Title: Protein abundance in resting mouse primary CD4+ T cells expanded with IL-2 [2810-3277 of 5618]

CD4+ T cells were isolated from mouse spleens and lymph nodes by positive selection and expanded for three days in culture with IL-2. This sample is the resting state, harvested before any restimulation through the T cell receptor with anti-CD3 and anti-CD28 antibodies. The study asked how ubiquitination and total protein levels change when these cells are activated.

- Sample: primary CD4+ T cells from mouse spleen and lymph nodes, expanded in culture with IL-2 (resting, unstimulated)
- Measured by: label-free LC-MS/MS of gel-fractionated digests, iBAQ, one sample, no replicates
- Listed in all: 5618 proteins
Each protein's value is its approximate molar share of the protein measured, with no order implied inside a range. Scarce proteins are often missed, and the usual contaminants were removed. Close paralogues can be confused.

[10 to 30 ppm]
Gene,Accession,Description
1600014C10Rik,Q8WUR0,Protein C19orf12 homolog
Aamdc,Q8R0P4,Mth938 domain-containing protein
Abcd1,P48410,ATP-binding cassette sub-family D member 1
Abcf3,Q8K268,ATP-binding cassette sub-family F member 3
Abhd11,Q8K4F5,sn-1-specific diacylglycerol lipase ABHD11
Abhd14b,Q8VCR7,Putative protein-lysine deacylase ABHD14B
Abr,Q5SSL4,Active breakpoint cluster region-related protein
Acot2/Acot1,Q9QYR9,"Acyl-coenzyme A thioesterase 2, mitochondrial"
Acot8,P58137,Acyl-coenzyme A thioesterase 8
Acss1,Q99NB1,"Acetyl-coenzyme A synthetase 2-like, mitochondrial"
Acss2,Q9QXG4,"Acetyl-coenzyme A synthetase, cytoplasmic"
Actr10,Q9QZB7,Actin-related protein 10
Ada,P03958,Adenosine deaminase
Ado,Q6PDY2,2-aminoethanethiol dioxygenase
Afg3l2,Q8JZQ2,Mitochondrial inner membrane m-AAA protease component AFG3L2
Agap2,Q3UHD9,"Arf-GAP with GTPase, ANK repeat and PH domain-containing protein 2"
Agpat3,Q9D517,1-acyl-sn-glycerol-3-phosphate acyltransferase gamma
Akr1c12,Q9JLI0,Aldo-keto reductase a
Akt1,P31750,RAC-alpha serine/threonine-protein kinase
Aldh1b1,Q9CZS1,"Aldehyde dehydrogenase X, mitochondrial"
Ankrd28,Q505D1,Serine/threonine-protein phosphatase 6 regulatory ankyrin repeat subunit A
Apmap,Q9D7N9,Adipocyte plasma membrane-associated protein
Araf,P04627,Serine/threonine-protein kinase A-Raf
Arfgap1,Q9EPJ9,ADP-ribosylation factor GTPase-activating protein 1
Arfgef2,A2A5R2,Brefeldin A-inhibited guanine nucleotide-exchange protein 2
Arfrp1,Q8BXL7,ADP-ribosylation factor-related protein 1
Arhgap18,Q8K0Q5,Rho GTPase-activating protein 18
Arhgef18,Q6P9R4,Rho guanine nucleotide exchange factor 18
Arid4a,F8VPQ2,AT-rich interactive domain-containing protein 4A
Ascc3,E9PZJ8,Activating signal cointegrator 1 complex subunit 3
Atg5,Q99J83,Autophagy protein 5
Atp13a1,Q9EPE9,Endoplasmic reticulum transmembrane helix translocase
Atp6v0d1,P51863,V-type proton ATPase subunit d 1
Atp6v1c1,Q9Z1G3,V-type proton ATPase subunit C 1
Atpaf2,Q91YY4,ATP synthase mitochondrial F1 complex assembly factor 2
Aup1,P70295,Lipid droplet-regulating VLDL assembly factor AUP1
Babam1,Q3UI43,BRISC and BRCA1-A complex member 1
Bag2,Q91YN9,BAG family molecular chaperone regulator 2
Bccip,Q9CWI3,BRCA2 and CDKN1A-interacting protein
Bcl10,Q9Z0H7,B-cell lymphoma/leukemia 10
Bcl2l13,P59017,Bcl-2-like protein 13
Bcl7c,O08664,B-cell CLL/lymphoma 7 protein family member C
Bnip1,Q6QD59,Vesicle transport protein SEC20
Bphl,Q8R164,Serine hydrolase BPHL
Bptf,E9Q6A7,Bromodomain PHD finger transcription factor
Btaf1,E9QAE3,B-TFIID TATA-box binding protein associated factor 1
Camk2g,Q923T9,Calcium/calmodulin-dependent protein kinase type II subunit gamma
Cand2,Q6ZQ73,Cullin-associated NEDD8-dissociated protein 2
Casp2,P29594,Caspase-2
Ccdc22,Q9JIG7,Coiled-coil domain-containing protein 22
Ccdc43,Q9CR29,Coiled-coil domain-containing protein 43
Ccna2,P51943,Cyclin-A2
Ccnh,Q61458,Cyclin-H
Cd2bp2,Q9CWK3,CD2 antigen cytoplasmic tail-binding protein 2
Cd84,Q18PI6,SLAM family member 5
Cdc123,Q8CII2,Translation initiation factor eIF2 assembly protein
Cdca8,Q8BHX3,Borealin
Cdk7,Q03147,Cyclin-dependent kinase 7
Cdkn1a,P39689,Cyclin-dependent kinase inhibitor 1
Cdkn2aipnl,Q9D211,CDKN2AIP N-terminal-like protein
Cers2,Q924Z4,Ceramide synthase 2
Cert1,Q9EQG9,Ceramide transfer protein
Cetn3,O35648,Centrin-3
Champ1,Q8K327,Chromosome alignment-maintaining phosphoprotein 1
Chchd1,Q9CQA6,Small ribosomal subunit protein mS37
Chd1,P40201,Chromodomain-helicase-DNA-binding protein 1
Chmp3,Q9CQ10,Charged multivesicular body protein 3
Chmp5,Q9D7S9,Charged multivesicular body protein 5
Chtf18,Q8BIW9,Chromosome transmission fidelity protein 18 homolog
Chtf8,P0CG15,Chromosome transmission fidelity protein 8 homolog
Chtop,Q9CY57,Chromatin target of PRMT1 protein
Cip2a,Q8BWY9,Protein CIP2A
Cirbp,P60824,Cold-inducible RNA-binding protein
Ciz1,Q3UUV0,CDKN1A interacting zinc finger protein 1
Clasrp,Q8CFC7,CLK4-associating serine/arginine rich protein
Clta,O08585,Clathrin light chain A
Clybl,Q8R4N0,"Citramalyl-CoA lyase, mitochondrial"
Cmss1,Q9CZT6,Protein CMSS1
Cmtm6,Q9CZ69,CKLF-like MARVEL transmembrane domain-containing protein 6
Cnot3,Q8K0V4,CCR4-NOT transcription complex subunit 3
Cnot7,Q60809,CCR4-NOT transcription complex subunit 7
Cnpy4,Q8BQ47,Protein canopy homolog 4
Coa7,Q921H9,Cytochrome c oxidase assembly factor 7
Commd1,Q8K4M5,COMM domain-containing protein 1
Commd6,Q3V4B5,COMM domain-containing protein 6
Coq6,Q8R1S0,"Ubiquinone biosynthesis monooxygenase COQ6, mitochondrial"
Cox17,P56394,Cytochrome c oxidase copper chaperone
Cox7c,P17665,"Cytochrome c oxidase subunit 7C, mitochondrial"
Cpt1a,P97742,"Carnitine O-palmitoyltransferase 1, liver isoform"
Cpt2,P52825,"Carnitine O-palmitoyltransferase 2, mitochondrial"
Crebbp,P45481,Histone lysine acetyltransferase CREBBP
Crmp1,P97427,Dihydropyrimidinase-related protein 1
Cryl1,Q99KP3,Lambda-crystallin homolog
Cryz,P47199,Quinone oxidoreductase
Ctc1,Q5SUQ9,CST complex subunit CTC1
Cwc27,Q3TKY6,Spliceosome-associated protein CWC27 homolog
Cxxc1,Q9CWW7,CXXC-type zinc finger protein 1
Cyth4,Q80YW0,Cytohesin-4
Czib,Q8BHG2,CXXC motif containing zinc binding protein
Dap3,Q9ER88,Small ribosomal subunit protein mS29
Daxx,O35613,Death domain-associated protein 6
Dbt,P53395,"Lipoamide acyltransferase component of branched-chain alpha-keto acid dehydrogenase complex, mitochondrial"
Dcun1d5,Q9CXV9,DCN1-like protein 5
Dda1,Q9D9Z5,DET1- and DDB1-associated protein 1
Ddx41,Q91VN6,Probable ATP-dependent RNA helicase DDX41
Ddx56,Q9D0R4,Probable ATP-dependent RNA helicase DDX56
Degs1,O09005,Sphingolipid delta(4)-desaturase DES1
Dhrs7,Q9CXR1,Dehydrogenase/reductase SDR family member 7
Dhx30,Q99PU8,ATP-dependent RNA helicase DHX30
Diablo,Q9JIQ3,Diablo IAP-binding mitochondrial protein
Dis3l2,Q8CI75,DIS3-like exonuclease 2
Dlg1,Q811D0,Disks large homolog 1
Dmac1,Q9CQ00,Distal membrane-arm assembly complex protein 1
Dnajc17,Q91WT4,DnaJ homolog subfamily C member 17
Dnajc19,Q9CQV7,Mitochondrial import inner membrane translocase subunit TIM14
Dnttip2,Q8R2M2,Deoxynucleotidyltransferase terminal-interacting protein 2
Ecm1,Q61508,Extracellular matrix protein 1
Eef1akmt2,Q9D853,EEF1A lysine methyltransferase 2
Efl1,Q8C0D5,Elongation factor-like GTPase 1
Efr3a,Q8BG67,Protein EFR3 homolog A
Ehd4,Q9EQP2,EH domain-containing protein 4
Ehmt1,Q5DW34,Histone-lysine N-methyltransferase EHMT1
Eif2ak2,Q03963,"Interferon-induced, double-stranded RNA-activated protein kinase"
Eif2b2,Q99LD9,Translation initiation factor eIF2B subunit beta
Eif4e2,Q8BMB3,Eukaryotic translation initiation factor 4E type 2
Eipr1,Q8K0G5,EARP and GARP complex-interacting protein 1
Elovl1,Q9JLJ5,Very long chain fatty acid elongase 1
Emc3,Q99KI3,ER membrane protein complex subunit 3
Emc7,Q9EP72,Endoplasmic reticulum membrane protein complex subunit 7
Endog,O08600,"Endonuclease G, mitochondrial"
Eps15l1,Q60902,Epidermal growth factor receptor substrate 15-like 1
Evi2b,Q8VD58,Protein EVI2B
Exoc4,O35382,Exocyst complex component 4
Exoc7,O35250,Exocyst complex component 7
Faf1,P54731,FAS-associated factor 1
Fam98a,Q3TJZ6,Protein FAM98A
Fcho1,Q8K285,F-BAR domain only protein 1
Fdxr,Q61578,"NADPH:adrenodoxin oxidoreductase, mitochondrial"
Frmd8,Q3UFK8,FERM domain-containing protein 8
Fundc1,Q9DB70,FUN14 domain-containing protein 1
Fuom,Q8R2K1,Fucose mutarotase
Fxn,O35943,"Frataxin, mitochondrial"
Fxyd5,P97808,FXYD domain-containing ion transport regulator 5
Gabpb2,P81069,GA-binding protein subunit beta-2
Galns,Q571E4,N-acetylgalactosamine-6-sulfatase
Gba1,P17439,Lysosomal acid glucosylceramidase
Gbp9,Q8BTS3,Guanylate-binding protein 9
Ggh,Q9Z0L8,Gamma-glutamyl hydrolase
Gimap8,Q75N62,GTPase IMAP family member 8
Gins1,Q9CZ15,DNA replication complex GINS protein PSF1
Git1,Q68FF6,ARF GTPase-activating protein GIT1
Glmn,Q8BZM1,Glomulin
Gmeb2,P58929,Glucocorticoid modulatory element-binding protein 2
Gng10,Q9CXP8,Guanine nucleotide-binding protein G(I)/G(S)/G(O) subunit gamma-10
Gnl1,P36916,Guanine nucleotide-binding protein-like 1
Gnpda2,Q9CRC9,Glucosamine-6-phosphate deaminase 2
Golga7,Q91W53,Golgin subfamily A member 7
Golgb1,E9QAH1,Golgin B1
Golt1b,Q9CR60,Vesicle transport protein GOT1B
Gosr1,O88630,Golgi SNAP receptor complex member 1
Gpkow,Q56A08,G-patch domain and KOW motifs-containing protein
Grcc10,O35127,Protein C10
Gsk3b,Q9WV60,Glycogen synthase kinase-3 beta
Gss,P51855,Glutathione synthetase
Gtf2e1,Q9D0D5,General transcription factor IIE subunit 1
Gtf3c1,Q8K284,General transcription factor 3C polypeptide 1
Guk1,Q64520,Guanylate kinase
Gys1,Q9Z1E4,"Glycogen [starch] synthase, muscle"
Hdgfl3,Q9JMG7,Hepatoma-derived growth factor-related protein 3
Heatr3,Q8BQM4,HEAT repeat-containing protein 3
Hectd3,Q3U487,E3 ubiquitin-protein ligase HECTD3
Helz,Q6DFV5,Probable helicase with zinc finger domain
Hint2,Q9D0S9,Adenosine 5'-monophosphoramidase HINT2
Hirip3,Q8BLH7,HIRA-interacting protein 3
Hmg20a,Q9DC33,High mobility group protein 20A
Hmmr,Q00547,Hyaluronan mediated motility receptor
Hspa4l,P48722,Heat shock 70 kDa protein 4L
Htatip2,Q9Z2G9,Protein HTATIP2
Htra2,Q9JIY5,"Serine protease HTRA2, mitochondrial"
Igbp1,Q61249,Immunoglobulin-binding protein 1
Ikzf3,O08900,Zinc finger protein Aiolos
Ints11,Q9CWS4,Integrator complex subunit 11
Ints14,Q8R3P6,Integrator complex subunit 14
Ints2,Q80UK8,Integrator complex subunit 2
Ints5,Q8CHT3,Integrator complex subunit 5
Ints7,Q7TQK1,Integrator complex subunit 7
Irak4,Q8R4K2,Interleukin-1 receptor-associated kinase 4
Irf3,P70671,Interferon regulatory factor 3
Isy1,Q69ZQ2,Pre-mRNA-splicing factor ISY1 homolog
Itgb5,O70309,Integrin beta-5
Itm2b,O89051,Integral membrane protein 2B
Itpr1,P11881,"Inositol 1,4,5-trisphosphate-gated calcium channel ITPR1"
Itsn2,Q9Z0R6,Intersectin-2
Izumo1r,Q9EQF4,Sperm-egg fusion protein Juno
Kif20a,P97329,Kinesin-like protein KIF20A
Klhdc4,Q921I2,Kelch domain-containing protein 4
Kpna6,O35345,Importin subunit alpha-7
Lamtor5,Q9D1L9,Ragulator complex protein LAMTOR5
Larp4b,Q6A0A2,La-related protein 4B
Leo1,Q5XJE5,RNA polymerase-associated protein LEO1
Lig3,P97386,DNA ligase 3
Lmf2,Q8C3X8,Lipase maturation factor 2
Lrch4,Q921G6,Leucine-rich repeat and calponin homology domain-containing protein 4
Lrpap1,P55302,Alpha-2-macroglobulin receptor-associated protein
Ltn1,Q6A009,E3 ubiquitin-protein ligase listerin
Ly75,Q60767,Lymphocyte antigen 75
Lyrm4,Q8K215,LYR motif-containing protein 4
Mad2l1bp,Q9DCX1,MAD2L1-binding protein
Mak16,Q8BGS0,Protein MAK16 homolog
Malt1,Q2TBA3,Mucosa-associated lymphoid tissue lymphoma translocation protein 1 homolog
Map2k4,P47809,Dual specificity mitogen-activated protein kinase kinase 4
Map2k6,P70236,Dual specificity mitogen-activated protein kinase kinase 6
Mapkapk3,Q3UMW7,MAP kinase-activated protein kinase 3
Mavs,Q8VCF0,Mitochondrial antiviral-signaling protein
Maz,P56671,Myc-associated zinc finger protein
Mbd2,Q9Z2E1,Methyl-CpG-binding domain protein 2
Mcu,Q3UMR5,"Calcium uniporter protein, mitochondrial"
Mdc1,Q5PSV9,Mediator of DNA damage checkpoint protein 1
Med14,A2ABV5,Mediator of RNA polymerase II transcription subunit 14
Mepce,Q8K3A9,7SK snRNA methylphosphate capping enzyme
Mettl27,Q8BGM4,Methyltransferase like 27
Mier1,Q5UAK0,Mesoderm induction early response protein 1
Mis12,Q9CY25,Protein MIS12 homolog
Mitd1,Q8VDV8,MIT domain-containing protein 1
Mnat1,P51949,CDK-activating kinase assembly factor MAT1
Mob2,Q8VI63,MOB kinase activator 2
Morc3,F7BJB9,MORC family CW-type zinc finger protein 3
Mpc1,P63030,Mitochondrial pyruvate carrier 1
Mpc2,Q9D023,Mitochondrial pyruvate carrier 2
Mphosph6,Q9D1Q1,M-phase phosphoprotein 6
Mpi,Q924M7,Mannose-6-phosphate isomerase
Mrm1,Q99J25,"rRNA methyltransferase 1, mitochondrial"
Mrpl19,Q9D338,Large ribosomal subunit protein bL19m
Mrpl21,Q9D1N9,Large ribosomal subunit protein bL21m
Mrpl22,Q8BU88,Large ribosomal subunit protein uL22m
Mrpl24,Q9CQ06,Large ribosomal subunit protein uL24m
Mrpl3,Q99N95,Large ribosomal subunit protein uL3m
Mrpl30,Q9D7N6,Large ribosomal subunit protein uL30m
Mrpl37,Q921S7,Large ribosomal subunit protein mL37
Mrpl4,Q9DCU6,Large ribosomal subunit protein uL4m
Mrpl43,Q99N89,Large ribosomal subunit protein mL43
Mrpl53,Q9D1H8,Large ribosomal subunit protein mL53
Mrpl58,Q8R035,Large ribosomal subunit protein mL62
Mrps15,Q9DC71,Small ribosomal subunit protein uS15m
Mrps22,Q9CXW2,Small ribosomal subunit protein mS22
Mrps30,Q9D0G0,Large ribosomal subunit protein mL65
Mrrf,Q9D6S7,"Ribosome-recycling factor, mitochondrial"
Ms4a6b,Q99N09,Membrane-spanning 4-domains subfamily A member 6B
Msto1,Q2YDW2,Protein misato homolog 1
Mta3,Q3UII8,Metastasis-associated protein MTA3
Mthfs,Q9D110,5-formyltetrahydrofolate cyclo-ligase
Mtor,Q9JLN9,Serine/threonine-protein kinase mTOR
Mvb12a,Q78HU3,Multivesicular body subunit 12A
Mycbp2,Q7TPH6,E3 ubiquitin-protein ligase MYCBP2
Myd88,P22366,Myeloid differentiation primary response protein MyD88
Nbn,Q9R207,Nibrin
Nck1,Q99M51,SH2/SH3 adapter protein Nck1
Ncln,Q8VCM8,BOS complex subunit NCLN
Ncor2,Q9WU42,Nuclear receptor corepressor 2
Ndufb8,Q9D6J5,"NADH dehydrogenase [ubiquinone] 1 beta subcomplex subunit 8, mitochondrial"
Nedd1,P33215,Protein NEDD1
Nfkbia,Q9Z1E3,NF-kappa-B inhibitor alpha
Nfrkb,Q6PIJ4,Nuclear factor related to kappa-B-binding protein
Ngdn,Q9DB96,Neuroguidin
Niban1,Q3UW53,Protein Niban 1
Nol10,Q5RJG1,Nucleolar protein 10
Nol9,Q3TZX8,Polynucleotide 5'-hydroxyl-kinase NOL9
Npc1,O35604,NPC intracellular cholesterol transporter 1
Nrf1,Q9WU00,Nuclear respiratory factor 1
Nsd3,Q6P2L6,Histone-lysine N-methyltransferase NSD3
Nsl1,Q8K305,Kinetochore-associated protein NSL1 homolog
Ntan1,Q64311,Protein N-terminal asparagine amidohydrolase
Ntaq1,Q80WB5,Protein N-terminal glutamine amidohydrolase
Nudcd1,Q6PIP5,NudC domain-containing protein 1
Nudcd3,Q8R1N4,NudC domain-containing protein 3
Nudt16,Q6P3D0,U8 snoRNA-decapping enzyme
Otud4,B2RRE7,OTU domain-containing protein 4
Otud6b,Q8K2H2,Deubiquitinase OTUD6B
P4ha1,Q60715,Prolyl 4-hydroxylase subunit alpha-1
Padi2,Q08642,Protein-arginine deiminase type-2
Pals2,Q9JLB0,Protein PALS2
Papss1,Q60967,Bifunctional 3'-phosphoadenosine 5'-phosphosulfate synthase 1
Parp10,Q8CIE4,Protein mono-ADP-ribosyltransferase PARP10
Pbk,Q9JJ78,Lymphokine-activated killer T-cell-originated protein kinase
Pcca,Q91ZA3,"Propionyl-CoA carboxylase alpha chain, mitochondrial"
Pcid2,Q8BFV2,PCI domain-containing protein 2
Pcif1,P59114,mRNA (2'-O-methyladenosine-N(6)-)-methyltransferase
Pdk3,Q922H2,"[Pyruvate dehydrogenase (acetyl-transferring)] kinase isozyme 3, mitochondrial"
Pdpk1,Q9Z2A0,3-phosphoinositide-dependent protein kinase 1
Pfdn6,Q03958,Prefoldin subunit 6
Pgm3,Q9CYR6,Phosphoacetylglucosamine mutase
Pgpep1,Q9ESW8,Pyroglutamyl-peptidase 1
Phf14,Q9D4H9,PHD finger protein 14
Pip4k2a,O70172,Phosphatidylinositol 5-phosphate 4-kinase type-2 alpha
Pip4k2b,Q80XI4,Phosphatidylinositol 5-phosphate 4-kinase type-2 beta
Pithd1,Q8BWR2,PITH domain-containing protein 1
Pitpnc1,Q8K4R4,Cytoplasmic phosphatidylinositol transfer protein 1
Pla2g12a,Q9EPR2,Group XIIA secretory phospholipase A2
Plekha2,Q9ERS5,Pleckstrin homology domain-containing family A member 2
Plk1,Q07832,Serine/threonine-protein kinase PLK1
Pmpcb,Q9CXT8,Mitochondrial-processing peptidase subunit beta
Pmvk,Q9D1G2,Phosphomevalonate kinase
Pnpt1,Q8K1R3,"Polyribonucleotide nucleotidyltransferase 1, mitochondrial"
Polr1b,P70700,DNA-directed RNA polymerase I subunit RPA2
Polr1h,Q791N7,DNA-directed RNA polymerase I subunit RPA12
Polr3a,B2RXC6,DNA-directed RNA polymerase
Pom121,Q8K3Z9,Nuclear envelope pore membrane protein POM 121
Ppcs,Q8VDG5,Phosphopantothenate--cysteine ligase
Ppm1a,P49443,Protein phosphatase 1A
Ppp1r14b,Q62084,Protein phosphatase 1 regulatory subunit 14B
Ppp1r2,Q9DCL8,Protein phosphatase inhibitor 2
Praf2,Q9JIG8,PRA1 family protein 2
Prc1,Q99K43,Protein regulator of cytokinesis 1
Preb,Q9WUQ2,Guanine nucleotide-exchange factor SEC12
Prim1,P20664,DNA primase small subunit
Prkd2,Q8BZ03,Serine/threonine-protein kinase D2
Prkdc,P97313,DNA-dependent protein kinase catalytic subunit
Prmt3,Q922H1,Protein arginine N-methyltransferase 3
Prune1,Q8BIW1,Exopolyphosphatase PRUNE1
Psd4,Q8BLR5,PH and SEC7 domain-containing protein 4
Ptcd3,Q14C51,Small ribosomal subunit protein mS39
Ptgr1,Q91YR9,Prostaglandin reductase 1
Pus10,Q9D3U0,tRNA pseudouridine synthase Pus10
Q3TQI7,Q3TQI7,Splicing factor C9orf78 homolog
Qki,Q9QYS9,KH domain-containing RNA-binding protein QKI
Qtrt1,Q9JMA2,Queuine tRNA-ribosyltransferase catalytic subunit 1
Rab19,P35294,Ras-related protein Rab-19
Rab3gap1,Q80UJ7,Rab3 GTPase-activating protein catalytic subunit
Rab3gap2,A0A0A6YWM5,RAB3 GTPase activating protein subunit 2
Rabac1,Q9Z0S9,Prenylated Rab acceptor protein 1
Rabepk,Q8VCH5,Rab9 effector protein with kelch motifs
Ralgapb,Q8BQZ4,Ral GTPase-activating protein subunit beta
Ramac,Q9CQY2,RNA guanine-N7 methyltransferase activating subunit
Rbks,Q8R1Q9,Ribokinase
Rbm19,Q8R3C6,Probable RNA-binding protein 19
Rbm33,Q9CXK9,RNA-binding protein 33
Rbm42,Q91V81,RNA-binding protein 42
Rcl1,Q9JJT0,RNA 3'-terminal phosphate cyclase-like protein
Rfk,Q8CFV9,Riboflavin kinase
Rfx1,P48377,MHC class II regulatory factor RFX1
Rhot2,Q8JZN7,Mitochondrial Rho GTPase 2
Ring1,O35730,E3 ubiquitin-protein ligase RING1
Riox1,Q9JJF3,Ribosomal oxygenase 1
Rnf113a2,Q14B01,Ring finger protein 113A2
Rnf126,Q91YL2,E3 ubiquitin-protein ligase RNF126
Rnf7,Q9WTZ1,RING-box protein 2
Rngtt,O55236,mRNA-capping enzyme
Rock2,P70336,Rho-associated protein kinase 2
Rpap1,Q80TE0,RNA polymerase II-associated protein 1
Rps19bp1,Q8C6B9,Active regulator of SIRT1
Rps6ka5,Q8C050,Ribosomal protein S6 kinase alpha-5
Rrp36,A0A0R4J045,rRNA biogenesis protein RRP36
Rsrc2,A2RTL5,Arginine/serine-rich coiled-coil protein 2
Rtn4,Q99P72,Reticulon-4
Runx1,Q03347,Runt-related transcription factor 1
S100a1,P56565,Protein S100-A1
Sec16a,E9QAT4,Protein transport protein Sec16A
Sec24a,Q3U2P1,Protein transport protein Sec24A
Selenow,P63300,Selenoprotein W
Senp3,Q9EP97,Sentrin-specific protease 3
Senp7,Q8BUH8,Sentrin-specific protease 7
Serpinb6b,O08804,NK13
Setd7,Q8VHL1,Histone-lysine N-methyltransferase SETD7
Sfr1,Q8BP27,Swi5-dependent recombination DNA repair protein 1 homolog
Sh3glb1,Q9JK48,Endophilin-B1
Shcbp1,Q9Z179,SHC SH2 domain-binding protein 1
Sigmar1,O55242,Sigma non-opioid intracellular receptor 1
Sil1,Q9EPK6,Nucleotide exchange factor SIL1
Sirt1,Q923E4,NAD-dependent protein deacetylase sirtuin-1
Slc25a13,Q9QXX4,"Electrogenic aspartate/glutamate antiporter SLC25A13, mitochondrial"
Slx9,P58468,Ribosome biogenesis protein SLX9 homolog
Smap1,Q91VZ6,Stromal membrane-associated protein 1
Smap2,Q7TN29,Stromal membrane-associated protein 2
Smarca2,Q6DIC0,SWI/SNF-related matrix-associated actin-dependent regulator of chromatin subfamily A member 2
Smc5,Q8CG46,Structural maintenance of chromosomes protein 5
Smc6,Q924W5,Structural maintenance of chromosomes protein 6
Sms,P97355,Spermine synthase
Snap29,Q9ERB0,Synaptosomal-associated protein 29
Sra1,Q80VJ2,Steroid receptor RNA activator 1
Stap1,Q9JM90,Signal-transducing adaptor protein 1
Stard4,Q99JV5,StAR-related lipid transfer protein 4
Steep1,Q8VDP2,STING ER exit protein
Strip1,Q8C079,Striatin-interacting protein 1
Strn3,Q9ERG2,Striatin-3
Stt3b,Q3TDQ1,Dolichyl-diphosphooligosaccharide--protein glycosyltransferase subunit STT3B
Stub1,Q9WUD1,E3 ubiquitin-protein ligase CHIP
Stx5,Q8K1E0,Syntaxin-5
Surf1,P09925,Surfeit locus protein 1
Svil,Q8K4L3,Supervillin
Synj1,Q8CHC4,Synaptojanin-1
Tacc3,Q9JJ11,Transforming acidic coiled-coil-containing protein 3
Tbc1d10c,Q8C9V1,Carabin
Tbc1d17,Q8BYH7,TBC1 domain family member 17
Tbc1d9b,Q5SVR0,TBC1 domain family member 9B
Tdrp,Q8C5P7,Testis development-related protein
Terf2ip,Q91VL8,Telomeric repeat-binding factor 2-interacting protein 1
Thoc1,Q8R3N6,THO complex subunit 1
Tia1,P52912,Cytotoxic granule associated RNA binding protein TIA1
Tigar,Q8BZA9,"Fructose-2,6-bisphosphatase TIGAR"
Timm10,P62073,Mitochondrial import inner membrane translocase subunit Tim10
Timm23,Q9WTQ8,Mitochondrial import inner membrane translocase subunit Tim23
Tipin,Q91WA1,TIMELESS-interacting protein
Tle3,Q08122,Transducin-like enhancer protein 3
Tmed3,Q78IS1,Transmembrane emp24 domain-containing protein 3
Tmem165,P52875,Putative divalent cation/proton antiporter TMEM165
Tmem263,Q9DAM7,Transmembrane protein 263
Tnfaip8l1,Q8K288,Tumor necrosis factor alpha-induced protein 8-like protein 1
Toe1,Q9D2E2,Target of EGR1 protein 1
Traf3ip3,Q8C0G2,TRAF3-interacting JNK-activating modulator
Traf6,P70196,TNF receptor-associated factor 6
Trappc2,Q9CQP2,Trafficking protein particle complex subunit 2
Trappc5,Q9CQA1,Trafficking protein particle complex subunit 5
Trappc8,E9PY51,Trafficking protein particle complex 8
Trip11,E9Q512,Thyroid hormone receptor interactor 11
Trmt5,Q9D0C4,tRNA (guanine(37)-N(1))-methyltransferase
Trmt61a,Q80XC2,tRNA (adenine(58)-N(1))-methyltransferase catalytic subunit TRMT61A
Trpv2,Q9WTR1,Transient receptor potential cation channel subfamily V member 2
Tsc22d4,Q9EQN3,TSC22 domain family protein 4
Tsen34,Q8BMZ5,tRNA-splicing endonuclease subunit Sen34
Tsg101,Q61187,Tumor susceptibility gene 101 protein
Ttc1,Q91Z38,Tetratricopeptide repeat protein 1
Ttc38,A3KMP2,Tetratricopeptide repeat protein 38
Ttc39b,Q8BYY4,Tetratricopeptide repeat protein 39B
Tubb6,Q922F4,Tubulin beta-6 chain
Tubgcp2,Q921G8,Gamma-tubulin complex component 2
Tubgcp3,P58854,Gamma-tubulin complex component 3
Tut1,Q8R3F9,Speckle targeted PIP5K1A-regulated poly(A) polymerase
Txnip,Q8BG60,Thioredoxin-interacting protein
Uba5,Q8VE47,Ubiquitin-like modifier-activating enzyme 5
Ubac2,Q8R1K1,Ubiquitin-associated domain-containing protein 2
Ube2e1,P52482,Ubiquitin-conjugating enzyme E2 E1
Ube2g1,P62254,Ubiquitin-conjugating enzyme E2 G1
Ube2o,Q6ZPJ3,(E3-independent) E2 ubiquitin-conjugating enzyme UBE2O
Ube2r2,Q6ZWZ2,Ubiquitin-conjugating enzyme E2 R2
Ube4a,E9Q735,Ubiquitin conjugation factor E4 A
Ubl3,Q9Z2M6,Ubiquitin-like protein 3
Ubr2,Q6WKZ8,E3 ubiquitin-protein ligase UBR2
Ubxn4,Q8VCH8,UBX domain-containing protein 4
Ubxn6,Q99PL6,UBX domain-containing protein 6
Ufl1,Q8CCJ3,E3 UFM1-protein ligase 1
Unk,Q8BL48,RING finger protein unkempt homolog
Uqcc2,Q9CQY6,Ubiquinol-cytochrome c reductase complex assembly factor 2
Uqcc5,Q8C1Q6,Ubiquinol-cytochrome c reductase complex assembly factor 5
Usf2,Q64705,Upstream stimulatory factor 2
Usp10,P52479,Ubiquitin carboxyl-terminal hydrolase 10
Usp47,Q8BY87,Ubiquitin carboxyl-terminal hydrolase 47
Utp14a,Q640M1,U3 small nucleolar RNA-associated protein 14 homolog A
Utp25,Q8BTT6,U3 small nucleolar RNA-associated protein 25 homolog
Utp6,Q8VCY6,U3 small nucleolar RNA-associated protein 6 homolog
Vps13a,Q5H8C4,Intermembrane lipid transfer protein VPS13A
Vps26a,P40336,Vacuolar protein sorting-associated protein 26A
Vps35l,Q8BWQ6,VPS35 endosomal protein-sorting factor-like
Vti1b,O88384,Vesicle transport through interaction with t-SNAREs homolog 1B
Washc1,Q8VDD8,WASH complex subunit 1
Washc4,Q3UMB9,WASH complex subunit 4
Wdr37,Q8CBE3,WD repeat-containing protein 37
Wdr74,Q8VCG3,WD repeat-containing protein 74
Wiz,O88286,Protein Wiz
Xrcc1,Q60596,DNA repair protein XRCC1
Xrn1,P97789,5'-3' exoribonuclease 1
Yeats4,Q9CR11,YEATS domain-containing protein 4
Yif1b,Q9CX30,Protein YIF1B
Ypel5,P62700,Protein yippee-like 5
Yrdc,Q3U5F4,Threonylcarbamoyl-AMP synthase
Ythdc1,E9Q5K9,YTH domain-containing protein 1
Zc3hc1,Q80YV2,Zinc finger C3HC-type protein 1
Znf592,Q8BHZ4,Zinc finger protein 592
Znfx1,Q8R151,NFX1-type zinc finger-containing protein 1